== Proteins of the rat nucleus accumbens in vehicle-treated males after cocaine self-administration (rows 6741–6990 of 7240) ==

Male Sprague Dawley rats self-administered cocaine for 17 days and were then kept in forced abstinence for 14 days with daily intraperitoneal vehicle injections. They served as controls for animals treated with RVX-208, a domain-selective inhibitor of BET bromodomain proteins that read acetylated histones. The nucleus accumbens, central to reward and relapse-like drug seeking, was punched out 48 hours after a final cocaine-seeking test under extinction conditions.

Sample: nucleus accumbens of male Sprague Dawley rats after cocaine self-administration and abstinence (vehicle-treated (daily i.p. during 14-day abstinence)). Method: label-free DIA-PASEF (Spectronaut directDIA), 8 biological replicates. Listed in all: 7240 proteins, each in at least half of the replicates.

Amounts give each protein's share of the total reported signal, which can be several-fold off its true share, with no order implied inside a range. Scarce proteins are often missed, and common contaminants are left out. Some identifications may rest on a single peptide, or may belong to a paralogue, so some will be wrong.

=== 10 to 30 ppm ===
• Adra2a [P22909]
• Ahdc1 [D4A5R3]
• Alkbh7 [M0R7T2]
• Ap4b1 [A0A8I6A896]
• Arfrp1 [Q63055]
• Arhgap12 [A0A0G2K1Z2]
• Atg4c [A0A8I5Y0E2]
• Ccnk [A1L1L5]
• Cd1d [Q63493]
• Cggbp1 [D4ADB4]
• Chuk [A0A8I5ZSH4]
• Cnnm4 [P0C588]
• Cntn6 [P97528]
• Cpeb3 [A0A8I5Y6H1]
• Cpeb4 [A0A0G2K3Y6]
• Cstf1 [Q5BJQ6]
• Cyp2d5 [A0A8I6GJ89]
• Dcun1d5 [Q5PPL2]
• Ddx3 [D3ZN21]
• Dennd6a [A0A8I6A279]
• Dera [A0A8I6A8V2]
• Dhx8 [A0A0G2K283]
• Dipk2a [A0A0G2K1M5]
• Disp2 [D3ZBZ6]
• Dop1b [A0A0G2JXD9]
• Dvl1 [Q9WVB9]
• Egfr [A0A8I5ZQB9]
• ENSRNOG00000065952 [A0A8I6GIW0]
• Exosc5 [A0A8I6GL66]
• Fbxl17 [D3ZVD0]
• Fchsd2 [A0A0G2K219]
• Galnt17 [Q5CD99]
• Ggt5 [Q9QWE9]
• Gnl3l [D3ZMZ9]
• Gstt1 [Q01579]
• Gypa [A0A8I5Y7J0]
• Herc2 [A0A0G2JUC9]
• Hivep2 [Q00900]
• Ifnar2 [M0R8H7]
• Ift27 [A0A8I5ZYK4]
• Igsf11 [Q5U2P2]
• Ints4 [A0A8I5ZQI3]
• Kank2 [D3ZD05]
• Kank4 [A0A8I6A9C5]
• Kcnc2 [P22462]
• Kcnh4 [Q9R1T9]
• Kcnj6 [P48550]
• Klhdc7a [M0R439]
• Lyrm2 [B2GV91]
• Mal [Q64349]
• Map2k5 [Q62862]
• Map3k4 [A0A0G2K3R1]
• Mepce [G3V656]
• Mtg1 [A0A8I6ADG4]
• Mtmr3 [A0A0G2K8C7]
• Nckap5 [A0A8I5ZYD4]
• Nectin2 [A0A0G2KA71]
• Nhsl1 [A0A8I5Y5X6]
• Parp3 [A0A8J8XBZ3]
• Pde8a [A0A8I6ABI0]
• Phyhd1 [A0A8I6AEE4]
• Pklr [P12928]
• Polr2i [D4A531]
• Ppp1r10 [O55000]
• Ppp1r14b [Q8K3F3]
• Ptbp3 [Q9Z118]
• Pxn [Q66H76]
• Rasgef1a [A0A8I6G621]
• Rbbp5 [D3ZC01]
• Rbm33 [A0A8I6AN05]
• Rgs3 [P49797]
• Rln3 [Q8BFS3]
• Rnasel [G3V915]
• Rnf150 [D3ZV56]
• Rpap1 [Q3T1I9]
• Rpf2 [B0BN82]
• Samd10 [F1M2I9]
• Scrib [A0A8I6ABB5]
• Sdf2 [D4A4H5]
• Senp8 [Q5FVJ8]
• Sfxn4 [A0A8I6G785]
• Slitrk5 [M0R9U3]
• Smg8 [D3ZQ80]
• Smpx [Q925F0]
• Smyd2 [Q7M6Z3]
• Snx14 [A0A0G2JUV6]
• Spg11 [A0A0G2JZP7]
• Stox2 [A0A0G2K0Y3]
• Tbc1d1 [A0A8I5ZMX5]
• Tbc1d14 [Q5CD77]
• Tent4b [A0A0G2K239]
• Tmem164 [A0A8I6A1M0]
• Tmem179 [E9PU04]
• Tor2a [Q6AYR4]
• Trip4 [A0A0G2K0P5]
• Uap1l1 [B5DEH4]
• Usp33 [A0A8I6AEH4]
• Yaf2 [D3ZII7]
• Zc3h18 [Q6TQE1]

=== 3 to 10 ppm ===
• Acad11 [B3DMA2]
• Afap1l2 [A0A8I5ZSJ9]
• Alkbh5 [D3ZKD3]
• Amigo2 [A0A0G2JSI9]
• Ankrd27 [A0A0G2JVS9]
• Apold1 [Q6B959]
• B3galnt1 [Q6AY39]
• Bok [Q792S6]
• Brap [A0A8I5Y120]
• Btbd9 [Q5PQR3]
• C9h2orf49 [Q5RJT0]
• Cables1 [A0A8I6AIM6]
• Car11 [Q811X3]
• Chd8 [Q9JIX5]
• Ciao3 [Q5BK18]
• Clip4 [Q66HD5]
• Cmc2 [A0A8I5ZLA6]
• Cmtr1 [Q5U2Z5]
• Cnn1 [Q08290]
• Cox18 [D4A568]
• Crybg3 [M0RDY6]
• Ctc1 [A0A8I6AE77]
• Ctcf [Q9R1D1]
• Dbr1 [A6I2E0]
• Dcbld2 [Q91ZV2]
• Ddx50 [A0A8I6AUH3]
• Dolk [D3ZLM6]
• Dpagt1 [A0A8I6GKZ9]
• Drp2 [Q9EPA0]
• Dync2h1 [A0A8I6ANN6]
• Ecd [A0A8I5Y6P7]
• Egr3 [P43301]
• Eif2ak4 [D4A7V9]
• Eif4ebp2 [A0A8I6A0I3]
• Emilin1 [A0A8I6AGS7]
• ENSRNOG00000067083 [A0A8I6A398]
• ENSRNOG00000070657 [A0A8I6AIB5]
• Ercc2 [A0A8I6A002]
• Fam124a [A0A0G2JV50]
• Fem1b [P0C6P7]
• Fhl3 [A0A8I5ZYD8]
• Fig4 [A0A8I6ADY9]
• Flrt2 [D3ZTV3]
• Foxk2 [A0A8I6A2D9]
• Frk [Q62662]
• Frmd8 [Q5U2R3]
• Frmpd3 [A0A8I5ZZJ0]
• Frs2 [A0A8I6A9E6]
• Gkap1 [Q5XIG5]
• Gprin2 [D3ZH78]
• Gramd1a [Q3KR56]
• Grwd1 [Q5XI13]
• Gtf3c3 [A0A0G2K945]
• Inhca [A0A0G2K896]
• Inpp4b [Q9QWG5]
• Ints14 [Q66H58]
• Ints7 [D4ADS6]
• Itpkb [P42335]
• Kcnv1 [P97557]
• Kndc1 [D4A8Q2]
• Lbhd2 [D3ZC31]
• Lgmn [Q9R0J8]
• Lmbr1 [A0A0G2K4B6]
• LOC100911361 [D4A6A2]
• LOC102552318 [A0A0G2KAE0]
• Lsp1 [A0A8I5ZSB6]
• Manba [Q4FZV0]
• Map4k4 [A0A8I6ADP3]
• Med23 [Q5EB59]
• Mif4gd [Q6AXU7]
• Mindy4 [A0A8I5ZUV8]
• Moap1 [Q5BJV6]
• Mtcl2 [A0A8I5ZZ05]
• Mthfsd [A0A8I5ZVM1]
• Mug2 [G3V9J1]
• Ndufa3-ps3 [M0RB63]
• Nmbr [P24053]
• Npc1 [A0A8I6AL97]
• Nr2c2 [P55094]
• Nrsn1 [G3V892]
• Osbpl7 [D4A0G0]
• Paqr8 [Q6AY03]
• Pes1 [Q3B8N8]
• Pex16 [A0A0G2JV14]
• Plekhf1 [Q68FU1]
• Pm20d2 [D4AAB5]
• Polr1d [A0A8I6AK96]
• Ppp1r11 [Q6MFY6]
• Ppp1r3d [D3ZZ26]
• Ppp2r2b [P36877]
• Prorp [B5DF07]
• Prrc2b [D3ZZ51]
• Pwp2 [A0A8I6A9Q2]
• Pxmp2 [Q07066]
• Pyurf [Q5U1Z8]
• Rbbp4-ps2 [A0A8I6ARR2]
• Rbm6 [A0A8I6A326]
• Rftn1 [G3V7I2]
• Rfx5 [D3ZHD7]
• Rnf157 [M0R5D6]
• Rragc [Q0D2L6]
• Saal1 [A0A0G2JUP9]
• Sbspon [D3ZS55]
• Sec61gl2 [A0A0G2K7E7]
• Senp7 [D3ZF42]
• Sh3rf1 [Q71F54]
• Sin3b [A0A8I6G8L9]
• Slc1a5 [D3ZJ25]
• Slc7a3 [O08812]
• Slx9 [Q5XII4]
• Smg9 [Q5PQS6]
• Snx29 [A0A8I6A5K5]
• Sp3 [A0A0G2K5M1]
• Sp4 [A0A8I6B4P2]
• Spa17 [A6KRK5]
• Stag2 [A0A0G2K4D9]
• Syngr2 [O54980]
• Syt10 [O08625]
• Szrd1 [Q5XIA2]
• Tbc1d25 [F7F8Z1]
• Tbr1 [D4A6N8]
• Tcn2 [Q9R0D6]
• Tefm [Q4KM51]
• Terf2ip [Q5EAN7]
• Thbd [O35370]
• Thumpd3 [A0A8I6A2Z6]
• Tmbim1 [A0A0G2K356]
• Tmem127 [A2RRU2]
• Tmem209 [Q68FR5]
• Tmppe [A0A8I6A1H4]
• Top3b [D4A9Z2]
• Tpk1 [A0A8I5ZSI7]
• Trrap [A0A8I6AL99]
• Tspoap1 [Q9JIR0]
• Tti2 [Q66H56]
• Ulk2 [A0A8I6A395]
• Vash1 [D4AE85]
• Virma [A0A8I5ZMM7]
• Vps9d1 [A0A8J8XTW6]
• Wipf1 [Q6IN36]
• Xxylt1 [D4ADL7]
• Yipf5 [Q5XID0]
• Zbtb20 [D4A1U1]
• Zbtb47 [D3ZQI7]
• Zcchc12 [Q5HZA3]
• Zfp511 [D4AAR5]
• Zfpl1 [M0RCA3]
• Zfyve27 [Q6P7B7]
• Zfyve9 [A0A8I5ZZV6]
• Zhx1 [Q8R515]
• Zmynd8 [A0A8I5XZV4]